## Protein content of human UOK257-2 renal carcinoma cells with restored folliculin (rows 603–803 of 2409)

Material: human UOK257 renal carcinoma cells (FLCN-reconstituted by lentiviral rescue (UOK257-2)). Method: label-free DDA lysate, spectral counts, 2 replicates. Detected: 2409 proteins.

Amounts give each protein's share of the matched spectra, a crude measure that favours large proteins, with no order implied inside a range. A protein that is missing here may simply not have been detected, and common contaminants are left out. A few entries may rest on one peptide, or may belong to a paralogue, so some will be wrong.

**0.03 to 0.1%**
• 3129
• 61
• AARS2 Alanine--tRNA ligase, mitochondrial
• ADAR Double-stranded RNA-specific adenosine deaminase
• ADH5 Alcohol dehydrogenase class-3
• ANLN Anillin
• ANXA3 Annexin A3
• AP2A1 AP-2 complex subunit alpha-1
• APMAP Adipocyte plasma membrane-associated protein
• ARHGAP1 Rho GTPase-activating protein 1
• ARHGAP29 Rho GTPase-activating protein 29
• ARPC2 Actin-related protein 2/3 complex subunit 2
• ATAD3A ATPase family AAA domain-containing protein 3A
• BCLAF1 Bcl-2-associated transcription factor 1
• BTF3 Transcription factor BTF3
• CAD Multifunctional protein CAD
• CAPZA1 F-actin-capping protein subunit alpha-1
• CAPZA2 F-actin-capping protein subunit alpha-2
• CAV1 Caveolin-1
• CDV3 Protein CDV3 homolog
• CHCHD3 MICOS complex subunit MIC19
• CIAPIN1 Anamorsin
• COX4I1 Cytochrome c oxidase subunit 4 isoform 1, mitochondrial
• COX5B Cytochrome c oxidase subunit 5B, mitochondrial
• COX6B1 Cytochrome c oxidase subunit 6B1
• CRYZ Quinone oxidoreductase
• CTNND1 Catenin delta-1
• CTSB Cathepsin B
• DDOST Dolichyl-diphosphooligosaccharide--protein glycosyltransferase 48 kDa subunit
• DNAJA1 DnaJ homolog subfamily A member 1
• DUT Deoxyuridine 5'-triphosphate nucleotidohydrolase, mitochondrial
• DYNC1I2 Cytoplasmic dynein 1 intermediate chain 2
• DYNLL1 Dynein light chain 1, cytoplasmic
• ECH1 Delta(3,5)-Delta(2,4)-dienoyl-CoA isomerase, mitochondrial
• EFHD2 EF-hand domain-containing protein D2
• EIF2A Eukaryotic translation initiation factor 2A
• EIF2S2 Eukaryotic translation initiation factor 2 subunit 2
• EIF3D Eukaryotic translation initiation factor 3 subunit D
• EIF3F Eukaryotic translation initiation factor 3 subunit F
• EIF3J Eukaryotic translation initiation factor 3 subunit J
• EIF4G2 Eukaryotic translation initiation factor 4 gamma 2
• EIF5 Eukaryotic translation initiation factor 5
• ERH Enhancer of rudimentary homolog
• ETFA Electron transfer flavoprotein subunit alpha, mitochondrial
• FABP3 Fatty acid-binding protein, heart
• FAH Fumarylacetoacetase
• FLOT2 Flotillin-2
• GLG1 Golgi apparatus protein 1
• GNAI2 Guanine nucleotide-binding protein G(i) subunit alpha-2
• HINT1 Adenosine 5'-monophosphoramidase HINT1
• HK1 Hexokinase-1
• HKDC1 Hexokinase HKDC1
• HMGA1 High mobility group protein HMG-I/HMG-Y
• HMGB1/HMGB1P1 High mobility group protein B1
• HMGN2 Non-histone chromosomal protein HMG-17
• HYOU1 Hypoxia up-regulated protein 1
• IARS
• IMPDH2 Inosine-5'-monophosphate dehydrogenase 2
• LUC7L2 Putative RNA-binding protein Luc7-like 2
• LUC7L3 Luc7-like protein 3
• MCM5 DNA replication licensing factor MCM5
• MKI67 Proliferation marker protein Ki-67
• MSH2 DNA mismatch repair protein Msh2
• MT2A/MT1X/MT1G Metallothionein-2
• MYO1C Unconventional myosin-Ic
• NAP1L1 Nucleosome assembly protein 1-like 1
• NNMT Nicotinamide N-methyltransferase
• NNT NAD(P) transhydrogenase, mitochondrial
• NSUN2 RNA cytosine C(5)-methyltransferase NSUN2
• NUDT21 Cleavage and polyadenylation specificity factor subunit 5
• NUP155 Nuclear pore complex protein Nup155
• OAT Ornithine aminotransferase, mitochondrial
• PAK2 Serine/threonine-protein kinase PAK 2
• PCYT1A Choline-phosphate cytidylyltransferase A
• PDAP1 28 kDa heat- and acid-stable phosphoprotein
• PDCD5 Programmed cell death protein 5
• PFDN5 Prefoldin subunit 5
• PGLS 6-phosphogluconolactonase
• PGRMC1 Membrane-associated progesterone receptor component 1
• PPIF Peptidyl-prolyl cis-trans isomerase F, mitochondrial
• PPME1 Protein phosphatase methylesterase 1
• PRDX2 Peroxiredoxin-2
• PRDX4 Peroxiredoxin-4
• PRPF19 Pre-mRNA-processing factor 19
• PSMA5 Proteasome subunit alpha type-5
• PSMB2 Proteasome subunit beta type-2
• PSMC5 26S proteasome regulatory subunit 8
• PSMD12 26S proteasome non-ATPase regulatory subunit 12
• PSMD4 26S proteasome non-ATPase regulatory subunit 4
• PSME2 Proteasome activator complex subunit 2
• PSME3 Proteasome activator complex subunit 3
• RAB10 Ras-related protein Rab-10
• RAB2A Ras-related protein Rab-2A
• RAD23B UV excision repair protein RAD23 homolog B
• RBBP4 Histone-binding protein RBBP4
• RBM3 RNA-binding protein 3
• RCC2 Protein RCC2
• RDX Radixin
• RECQL ATP-dependent DNA helicase Q1
• RPL14 Large ribosomal subunit protein eL14
• RPL22 Large ribosomal subunit protein eL22
• RPL27 Large ribosomal subunit protein eL27
• RPL29 Large ribosomal subunit protein eL29
• RPL32 Large ribosomal subunit protein eL32
• RPL36A Large ribosomal subunit protein eL42
• RPS20 Small ribosomal subunit protein uS10
• RPS28 Small ribosomal subunit protein eS28
• RRAD GTP-binding protein RAD
• RRP12 RRP12-like protein
• RSL1D1 Ribosomal L1 domain-containing protein 1
• RSU1 Ras suppressor protein 1
• RUVBL2 RuvB-like 2
• SCRN1 Secernin-1
• SDPR
• SEC22B Vesicle-trafficking protein SEC22b
• SEC23A Protein transport protein Sec23A
• SET/SETSIP Protein SET
• SF3B2 Splicing factor 3B subunit 2
• SLC25A5 ADP/ATP translocase 2
• SMC3 Structural maintenance of chromosomes protein 3
• SNRNP70 U1 small nuclear ribonucleoprotein 70 kDa
• SNRPD2 Small nuclear ribonucleoprotein Sm D2
• SNX2 Sorting nexin-2
• SOD1 Superoxide dismutase [Cu-Zn]
• SPATS2L SPATS2-like protein
• SRI Sorcin
• SRP14 Signal recognition particle 14 kDa protein
• STAU1 Double-stranded RNA-binding protein Staufen homolog 1
• STT3A Dolichyl-diphosphooligosaccharide--protein glycosyltransferase subunit STT3A
• STX7 Syntaxin-7
• SUMO2 Small ubiquitin-related modifier 2
• SUPT16H FACT complex subunit SPT16
• TARDBP TAR DNA-binding protein 43
• TFG Protein TFG
• THRAP3 Thyroid hormone receptor-associated protein 3
• TOP1 DNA topoisomerase 1
• TOP2A DNA topoisomerase 2-alpha
• TUBB2B Tubulin beta-2B chain
• YARS

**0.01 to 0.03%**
• ABCF1 ATP-binding cassette sub-family F member 1
• ACTB Actin, cytoplasmic 1
• ACTR1A Alpha-centractin
• AIFM1 Apoptosis-inducing factor 1, mitochondrial
• AIMP2 Aminoacyl tRNA synthase complex-interacting multifunctional protein 2
• ATXN10 Ataxin-10
• B2M Beta-2-microglobulin
• C14orf166
• C1QBP Complement component 1 Q subcomponent-binding protein, mitochondrial
• CNPY2 Protein canopy homolog 2
• COX5A Cytochrome c oxidase subunit 5A, mitochondrial
• CPNE1 Copine-1
• CRIP2 Cysteine-rich protein 2
• DECR1 2,4-dienoyl-CoA reductase [(3E)-enoyl-CoA-producing], mitochondrial
• DNM1L Dynamin-1-like protein
• EEF1A2 Elongation factor 1-alpha 2
• EIF1AX/EIF1AY Eukaryotic translation initiation factor 1A, X-chromosomal
• ELAVL1 ELAV-like protein 1
• ENO2 Gamma-enolase
• EPHX1 Epoxide hydrolase 1
• EWSR1 RNA-binding protein EWS
• FAM129B
• FLOT1 Flotillin-1
• FUBP3 Far upstream element-binding protein 3
• GDI1 Rab GDP dissociation inhibitor alpha
• GRN Progranulin
• HEBP1 Heme-binding protein 1
• HNRNPDL Heterogeneous nuclear ribonucleoprotein D-like
• IDH1 Isocitrate dehydrogenase [NADP] cytoplasmic
• IPO9 Importin-9
• LONP1 Lon protease homolog, mitochondrial
• MAP1A Microtubule-associated protein 1A
• MAT2B Methionine adenosyltransferase 2 subunit beta
• MMS19 MMS19 nucleotide excision repair protein homolog
• MT-CO2 Cytochrome c oxidase subunit 2
• NEDD8 Ubiquitin-like protein NEDD8
• NMT1 Glycylpeptide N-tetradecanoyltransferase 1
• NSF Vesicle-fusing ATPase
• NUFIP2 FMR1-interacting protein NUFIP2
• PFDN2 Prefoldin subunit 2
• PRMT1 Protein arginine N-methyltransferase 1
• PSMA2 Proteasome subunit alpha type-2
• PSMD14 26S proteasome non-ATPase regulatory subunit 14
• PTPN1 Tyrosine-protein phosphatase non-receptor type 1
• RAB18 Ras-related protein Rab-18
• RAB6A Ras-related protein Rab-6A
• RANBP1 Ran-specific GTPase-activating protein
• RNPEP Aminopeptidase B
• RPL35 Large ribosomal subunit protein uL29
• SBDS Ribosome maturation protein SBDS
• SCP2 Sterol carrier protein 2
• SDHA Succinate dehydrogenase [ubiquinone] flavoprotein subunit, mitochondrial
• SEC23B Protein transport protein Sec23B
• SFXN1 Sideroflexin-1
• SLC25A13 Electrogenic aspartate/glutamate antiporter SLC25A13, mitochondrial
• SMC1A Structural maintenance of chromosomes protein 1A
• SNX1 Sorting nexin-1
• SUGT1 Protein SGT1 homolog
• TOR1AIP1 Torsin-1A-interacting protein 1
• TSN Translin
• U2AF1/U2AF1L4 Splicing factor U2AF 35 kDa subunit
• ZC3HAV1 Zinc finger CCCH-type antiviral protein 1